## Proteins secreted by human dermal mesenchymal stromal cells into serum-free medium (1 to 301 of 905)

Stromal cells were isolated from the dermis of human abdominal skin obtained at abdominoplasty and expanded in culture. After washing, near-confluent cells were kept for 48 hours in serum-free medium. The conditioned medium, or secretome, was cleared of cells and debris and concentrated. It was studied as a possible cell-free treatment for skin wounds.

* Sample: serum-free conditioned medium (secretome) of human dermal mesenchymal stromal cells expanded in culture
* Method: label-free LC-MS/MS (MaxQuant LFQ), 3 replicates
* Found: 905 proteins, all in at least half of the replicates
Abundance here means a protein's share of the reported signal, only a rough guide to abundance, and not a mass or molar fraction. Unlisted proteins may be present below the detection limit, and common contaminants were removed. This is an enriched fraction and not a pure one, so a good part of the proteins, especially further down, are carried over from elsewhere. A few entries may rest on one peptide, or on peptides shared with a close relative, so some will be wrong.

rank,symbol,protein id,abundance (%),annotated in
1,FN1,P02751,11,secreted and extracellular space
2,MMP1,P03956,5.2,secreted and extracellular space
3,COL1A2,P08123,4.5,secreted and extracellular space
4,MMP3,P08254,3.9,secreted and extracellular space
5,COL6A1,P12109,3.9,secreted and extracellular space
6,MMP2,P08253,2.6,secreted and extracellular space
7,COL1A1,P02452,2.6,secreted and extracellular space
8,SERPINE2,P07093,2.3,secreted and extracellular space
9,COL6A3,P12111,2.1,secreted and extracellular space
10,PKM,P14618,1.8,cytoplasm and nucleus
11,TGFBI,Q15582,1.6,secreted and extracellular space
12,HSP90AB1,P08238,1.6,cytoplasm and melanosome
13,THBS1,P07996,1.4,secreted and cell surface
14,HSPA8,P11142,1.3,cytoplasm and melanosome
15,DCN,P07585,1.3,secreted and extracellular space
16,LUM,P51884,1.2,secreted and extracellular space
17,ACTG1,P63261,1.2,cytoplasm and cytoskeleton
18,COL6A2,P12110,1.2,secreted and extracellular space
19,VIM,P08670,1.1,cytoplasm and cytoskeleton
20,TIMP1,P01033,1.1,secreted
21,C3,P01024,1.1,secreted and cell surface
22,C1R,P00736,0.84,secreted and cell surface
23,SERPINE1,P05121,0.84,secreted
24,C1S,P09871,0.81,secreted and cell surface
25,FBLN1,P23142,0.77,secreted and extracellular space
26,PGK1,P00558,0.75,cytoplasm and cytosol
27,POSTN,Q15063,0.75,Golgi and secreted
28,ALDOA,P04075,0.74,cytoplasm and myofibril
29,HSPA5,P11021,0.72,endoplasmic reticulum and melanosome
30,TNC,P24821,0.72,secreted and extracellular space
31,CTSB,P07858,0.68,lysosome and melanosome
32,SERPINF1,P36955,0.67,secreted and melanosome
33,SPARC,P09486,0.65,secreted and extracellular space
34,MSN,P26038,0.64,cell membrane and cytoplasm
35,PCOLCE,Q15113,0.61,secreted
36,LMNA,P02545,0.61,nucleus and nucleoplasm
37,COL3A1,P02461,0.6,secreted and extracellular space
38,ENO1,P06733,0.57,cytoplasm and cell membrane
39,EEF2,P13639,0.57,cytoplasm and nucleus
40,HSP90B1,P14625,0.54,endoplasmic reticulum and sarcoplasmic reticulum lumen
41,ACTN1,P12814,0.54,cytoplasm and cytoskeleton
42,PTX3,P26022,0.54,secreted
43,FLNA,P21333,0.53,cytoplasm and cell cortex
44,QSOX1,O00391,0.5,Golgi and secreted
45,ENPP2,Q13822,0.45,secreted
46,P4HB,P07237,0.45,endoplasmic reticulum and melanosome
47,PDIA3,P30101,0.44,endoplasmic reticulum and melanosome
48,SERPINH1,P50454,0.44,endoplasmic reticulum
49,LGALS3BP,Q08380,0.42,secreted and extracellular space
50,EEF1A1P5/EEF1A1/EEF1A2,Q5VTE0,0.4,cytoplasm
51,LDHA,P00338,0.4,cytoplasm
52,CFB,P00751,0.39,secreted and cell surface
53,SERPING1,P05155,0.37,secreted
54,HSP90AA1,P07900,0.34,nucleus and cytoplasm
55,CALR,P27797,0.32,endoplasmic reticulum and cytoplasm
56,VCP,P55072,0.32,cytoplasm and cytosol
57,BGN,P21810,0.31,secreted and extracellular space
58,NID1,P14543,0.31,secreted and extracellular space
59,FSTL1,Q12841,0.31,secreted
60,CTSD,P07339,0.3,lysosome and melanosome
61,PSAP,P07602,0.29,lysosome and secreted
62,TKT,P29401,0.29,
63,LAMA4,Q16363,0.27,secreted and extracellular space
64,ACTN4,O43707,0.27,nucleus and cytoplasm
65,ANPEP,P15144,0.27,cell membrane
66,ECM1,Q16610,0.27,secreted and extracellular space
67,LCP1,P13796,0.26,cytoplasm and cytoskeleton
68,PLEC,Q15149,0.26,cytoplasm and cytoskeleton
69,HTRA1,Q92743,0.26,cell membrane and secreted
70,THBS2,P35442,0.25,
71,VCL,P18206,0.24,cell membrane and cell junction
72,LAMC1,P11047,0.24,secreted and extracellular space
73,MYH9,P35579,0.24,cytoplasm and cytoskeleton
74,PGAM1,P18669,0.23,
75,FBLN2,P98095,0.23,secreted and extracellular space
76,PLOD1,Q02809,0.22,rough endoplasmic reticulum membrane
77,AEBP1,Q8IUX7,0.2,secreted and cytoplasm
78,GSN,P06396,0.2,cytoplasm and cytoskeleton
79,COL12A1,Q99715,0.2,secreted and extracellular space
80,PXDN,Q92626,0.2,secreted and extracellular space
81,CLU,P10909,0.19,secreted and cytoplasm
82,NCL,P19338,0.19,nucleus and nucleolus
83,GDI2,P50395,0.19,cytoplasm and membrane
84,ANXA2/ANXA2P2,P07355,0.18,secreted and extracellular space
85,NUCB1,Q02818,0.17,Golgi and cytoplasm
86,MASP1,P48740,0.17,secreted
87,PPIB,P23284,0.17,virion and endoplasmic reticulum
88,MDH2,P40926,0.16,mitochondrion
89,LAMB1,P07942,0.16,secreted and extracellular space
90,TPP1,O14773,0.15,lysosome and melanosome
91,CD109,Q6YHK3,0.15,cell membrane
92,PRDX1,Q06830,0.15,cytoplasm and melanosome
93,TUBA1B/TUBA4A,P68363,0.15,cytoplasm and cytoskeleton
94,PDIA4,P13667,0.15,endoplasmic reticulum and melanosome
95,ARHGDIA,P52565,0.14,cytoplasm
96,DKFZp686J1372,Q5HYB6,0.14,
97,CTSL,P07711,0.14,lysosome and apical cell membrane
98,TNFAIP6,P98066,0.14,secreted
99,CFH,P08603,0.14,secreted
100,TLN1,Q9Y490,0.14,cell projection and ruffle membrane
101,YWHAE,P62258,0.14,nucleus and cytoplasm
102,PLS3,P13797,0.13,cytoplasm
103,PDIA6,Q15084,0.13,endoplasmic reticulum and cell membrane
104,AKR1B1,P15121,0.12,cytoplasm
105,HEXA,P06865,0.12,lysosome
106,CLSTN1,O94985,0.12,postsynaptic cell membrane and endoplasmic reticulum
107,TUBB,P07437,0.12,cytoplasm and cytoskeleton
108,OLFML3,Q9NRN5,0.12,secreted
109,HEXB,P07686,0.12,lysosome and cytoplasmic vesicle
110,PLOD3,O60568,0.12,rough endoplasmic reticulum and endoplasmic reticulum
111,ALDOC,P09972,0.12,
112,CLTC,Q00610,0.11,cytoplasmic vesicle membrane and membrane
113,DPYSL2,Q16555,0.11,cytoplasm and cytosol
114,ISLR,O14498,0.11,secreted
115,GPI,P06744,0.11,cytoplasm and secreted
116,FBN1,P35555,0.11,secreted and extracellular space
117,IGFBP7,Q16270,0.11,secreted
118,EEF1G,P26641,0.11,
119,TPI1,P60174,0.11,cytoplasm
120,IGFBP3,P17936,0.11,secreted and nucleus
121,ACTC1/ACTA1/ACTA2/…,P68032,0.11,cytoplasm and cytoskeleton
122,HSPA4,P34932,0.11,cytoplasm
123,HNRNPA2B1,P22626,0.1,nucleus and nucleoplasm
124,PGD,P52209,0.1,cytoplasm
125,ARPC2,O15144,0.099,cytoplasm and cytoskeleton
126,CLEC11A,Q9Y240,0.098,cytoplasm and secreted
127,GAPDH,P04406,0.092,cytoplasm and cytosol
128,NME2,P22392,0.09,cytoplasm and cell projection
129,CALU,O43852,0.09,endoplasmic reticulum and Golgi
130,ACLY,P53396,0.089,cytoplasm and cytosol
131,ACTR3,P61158,0.088,cytoplasm and cytoskeleton
132,COL5A2,P05997,0.088,secreted and extracellular space
133,LDHB,P07195,0.085,cytoplasm and mitochondrion
134,LAMB2,P55268,0.085,secreted and extracellular space
135,APP,P05067,0.084,cell membrane and membrane
136,DKK3,Q9UBP4,0.083,secreted
137,GRN,P28799,0.082,secreted and lysosome
138,DDX39B,Q13838,0.082,nucleus and cytoplasm
139,VASN,Q6EMK4,0.081,membrane and secreted
140,SOD2,P04179,0.079,mitochondrion
141,KPNB1,Q14974,0.079,cytoplasm and nucleus
142,KPNA3,O00505,0.078,cytoplasm and nucleus
143,CTSA,P10619,0.077,lysosome
144,SPON2,Q9BUD6,0.077,secreted and extracellular space
145,COL5A1,P20908,0.076,secreted and extracellular space
146,CAND1,Q86VP6,0.076,cytoplasm and nucleus
147,PRDX6,P30041,0.076,cytoplasm and lysosome
148,NPM1,P06748,0.075,nucleus and nucleolus
149,FLNC,Q14315,0.073,cytoplasm and membrane
150,LTBP2,Q14767,0.072,secreted and extracellular space
151,CAPG,P40121,0.072,nucleus and cytoplasm
152,PABPC1,P11940,0.072,cytoplasm and stress granule
153,CCT3,P49368,0.072,cytoplasm
154,CCT8,P50990,0.071,cytoplasm and cytoskeleton
155,GOT2,P00505,0.069,mitochondrion and cell membrane
156,IGFBP4,P22692,0.069,secreted
157,NAMPT,P43490,0.068,nucleus and cytoplasm
158,EMILIN1,Q9Y6C2,0.068,secreted and extracellular space
159,CCDC80,Q76M96,0.068,secreted and extracellular space
160,CD44,P16070,0.068,cell membrane and cell projection
161,TALDO1,P37837,0.067,nucleus and cytoplasm
162,PA2G4,Q9UQ80,0.065,cytoplasm and nucleus
163,SPON1,Q9HCB6,0.065,secreted and extracellular space
164,PPIA,P62937,0.065,cytoplasm and secreted
165,PSMA7,O14818,0.064,cytoplasm and nucleus
166,ACTR2,P61160,0.064,cytoplasm and cytoskeleton
167,GOT1,P17174,0.064,cytoplasm
168,WDR1,O75083,0.063,cytoplasm and cytoskeleton
169,HSPD1,P10809,0.063,mitochondrion
170,DDB1,Q16531,0.062,cytoplasm and nucleus
171,HNRNPA1,P09651,0.062,nucleus and cytoplasm
172,GNS,P15586,0.062,lysosome
173,CAP1,Q01518,0.06,cell membrane
174,SPTAN1,Q13813,0.06,cytoplasm and cytoskeleton
175,PAPPA,Q13219,0.06,secreted
176,PSMA6,P60900,0.059,cytoplasm and nucleus
177,GAS6,Q14393,0.059,secreted
178,EIF4A1,P60842,0.059,cytoplasm and perinuclear region
179,TNFRSF11B,O00300,0.058,secreted
180,ANXA5,P08758,0.058,
181,CTSZ,Q9UBR2,0.058,lysosome
182,IQGAP1,P46940,0.057,cell membrane and nucleus
183,PSMA1,P25786,0.057,cytoplasm and nucleus
184,HMGB1,P09429,0.057,nucleus and chromosome
185,RCN1,Q15293,0.056,endoplasmic reticulum
186,MVP,Q14764,0.055,cytoplasm and nucleus
187,UBB,B4DV12,0.054,
188,MDH1,P40925,0.054,cytoplasm and cytosol
189,GANAB,Q14697,0.053,endoplasmic reticulum and Golgi
190,SERPINB2,P05120,0.053,cytoplasm and secreted
191,HNRNPAB,Q99729,0.053,nucleus and cytoplasm
192,HNRNPK,P61978,0.052,cytoplasm and nucleus
193,ARPC1B,O15143,0.052,cytoplasm and cytoskeleton
194,STC2,O76061,0.052,secreted
195,YWHAZ,P63104,0.052,cytoplasm and melanosome
196,PSAT1,Q9Y617,0.052,
197,SDF4,Q9BRK5,0.052,Golgi and cytoplasm
198,SPOCK1,Q08629,0.051,secreted and extracellular space
199,CCT6A,P40227,0.051,cytoplasm
200,CCT2,P78371,0.051,cytoplasm
201,MFGE8,Q08431,0.05,membrane and secreted
202,PAM,P19021,0.05,cytoplasmic vesicle and secretory vesicle membrane
203,TIMP2,P16035,0.05,secreted
204,HARS1,P12081,0.05,cytoplasm
205,NUDC,Q9Y266,0.049,cytoplasm and cytoskeleton
206,CCT7,Q99832,0.049,cytoplasm
207,SARS1,P49591,0.049,cytoplasm and nucleus
208,FBLN5,Q9UBX5,0.048,secreted and extracellular space
209,SF3B3,Q15393,0.048,nucleus
210,HYOU1,Q9Y4L1,0.048,endoplasmic reticulum
211,SFPQ,P23246,0.047,nucleus and cytoplasm
212,LGALS3,P17931,0.047,cytoplasm and nucleus
213,HSPA13,P48723,0.047,microsome and endoplasmic reticulum
214,CD248,Q9HCU0,0.047,membrane
215,SET/SETSIP,Q01105,0.046,cytoplasm and cytosol
216,TCP1,P17987,0.046,cytoplasm and cytosol
217,LOXL2,Q9Y4K0,0.046,secreted and extracellular space
218,UBA1,P22314,0.046,cytoplasm and mitochondrion
219,CCT4,P50991,0.045,cytoplasm and melanosome
220,CORO1A,P31146,0.045,cytoplasm and cytoskeleton
221,ENO3,P13929,0.044,cytoplasm
222,RARS1,P54136,0.044,cytoplasm and cytosol
223,MFAP4,P55083,0.044,secreted and extracellular space
224,B4GALT5,O43286,0.044,Golgi
225,FKBP4,Q02790,0.044,cytoplasm and cytosol
226,RPLP0/RPLP0P6,P05388,0.043,nucleus and cytoplasm
227,TXNDC5,Q8NBS9,0.043,endoplasmic reticulum
228,RBBP4,Q09028,0.043,nucleus and chromosome
229,FASN,P49327,0.042,cytoplasm and melanosome
230,PSMA4,P25789,0.041,cytoplasm and nucleus
231,ANXA6,P08133,0.041,cytoplasm and melanosome
232,EFEMP1,Q12805,0.041,secreted and extracellular space
233,PLBD2,Q8NHP8,0.041,lysosome
234,INHBA,P08476,0.041,secreted
235,LTBP1,Q14766,0.041,secreted and extracellular space
236,CHI3L1,P36222,0.041,secreted and extracellular space
237,COPB1,P53618,0.04,cytoplasm and Golgi
238,PCNA,P12004,0.04,nucleus
239,SPTBN1,Q01082,0.04,cytoplasm and cytoskeleton
240,IDH1,O75874,0.04,cytoplasm and cytosol
241,CYRIB,Q9NUQ9,0.039,membrane and mitochondrion
242,IPO5,O00410,0.039,cytoplasm and nucleus
243,XPO1,O14980,0.039,cytoplasm and nucleus
244,UGP2,Q16851,0.039,cytoplasm
245,PRDX4,Q13162,0.039,cytoplasm and endoplasmic reticulum
246,AHCY,P23526,0.038,cytoplasm and melanosome
247,SEPTIN2,Q15019,0.037,cytoplasm and cytoskeleton
248,ST13P4/ST13/ST13P5,Q8IZP2,0.037,cytoplasm
249,COMP,P49747,0.037,secreted and extracellular space
250,FAP,Q12884,0.037,cell surface and cell membrane
251,ETF1,P62495,0.037,cytoplasm
252,CORO1C,Q9ULV4,0.036,cell membrane and cell projection
253,HNRNPA3,P51991,0.036,nucleus
254,ADSS2,P30520,0.036,cytoplasm and mitochondrion
255,GARS1,P41250,0.036,cytoplasm and cell projection
256,SRPX,P78539,0.036,cell surface
257,DPP3,Q9NY33,0.036,cytoplasm and cytosol
258,SYNCRIP,O60506,0.036,cytoplasm and microsome
259,HDGF,P51858,0.036,nucleus and cytoplasm
260,MAN1A1,P33908,0.035,Golgi
261,NAP1L1,F8VV59,0.035,
262,LOX,P28300,0.034,secreted and extracellular space
263,ATP5F1B,P06576,0.034,mitochondrion
264,EIF3B,P55884,0.034,cytoplasm and stress granule
265,HSP90AB2P,Q58FF8,0.033,cytoplasm
266,FSCN1,Q16658,0.033,cytoplasm and cytosol
267,NACA,Q13765,0.033,cytoplasm and nucleus
268,LGMN,Q99538,0.033,lysosome
269,RPSA,P08865,0.032,cell membrane and cytoplasm
270,CPE,P16870,0.032,cytoplasmic vesicle and secretory vesicle
271,AKR1A1,P14550,0.032,cytoplasm and cytosol
272,ATP6AP2,O75787,0.032,endoplasmic reticulum and lysosome
273,COL4A2,P08572,0.032,secreted and extracellular space
274,VAT1,Q99536,0.032,cytoplasm and mitochondrion
275,HNRNPD,Q14103,0.032,nucleus and cytoplasm
276,CAPZB,P47756,0.031,cytoplasm and cytoskeleton
277,PREP,P48147,0.031,cytoplasm
278,PSME1,Q06323,0.031,
279,CNDP2,Q96KP4,0.031,cytoplasm
280,FMOD,Q06828,0.031,secreted and extracellular space
281,DPP4,P27487,0.031,secreted and cell membrane
282,PLTP,P55058,0.031,secreted and nucleus
283,TXNRD1,Q16881,0.031,cytoplasm and nucleus
284,AP2B1,P63010,0.03,cell membrane and membrane
285,NRP1,O14786,0.03,secreted and mitochondrion
286,FKBP9,O95302,0.03,endoplasmic reticulum
287,CTSK,P43235,0.03,lysosome and secreted
288,CPQ,Q9Y646,0.03,endoplasmic reticulum and Golgi
289,YWHAG,P61981,0.029,cytoplasm and cytosol
290,CFD,P00746,0.029,secreted
291,PAMR1,Q6UXH9,0.029,secreted
292,COPA,P53621,0.029,cytoplasm and Golgi
293,IGFBP6,P24592,0.029,secreted
294,VPS35,Q96QK1,0.029,cytoplasm and membrane
295,PSMB1,P20618,0.029,cytoplasm and nucleus
296,EIF2S1,P05198,0.028,cytoplasm and stress granule
297,RAN,P62826,0.028,nucleus and cytoplasm
298,PRKCSH,P14314,0.028,endoplasmic reticulum
299,GGH,Q92820,0.028,secreted and extracellular space
300,LTA4H,P09960,0.028,cytoplasm
301,PTGDS,P41222,0.028,rough endoplasmic reticulum and nucleus

Fibronectin, collagens I and VI, and the matrix metalloproteinases MMP1, MMP3 and MMP2 dominate, which is typical of fibroblast-like cells remodelling their matrix. Intracellular proteins are also prominent, including the chaperones HSP90-beta, HSC70 and BiP and glycolytic enzymes such as pyruvate kinase, aldolase and phosphoglycerate kinase. This suggests a share of the medium comes from cell leakage or vesicles rather than classical secretion.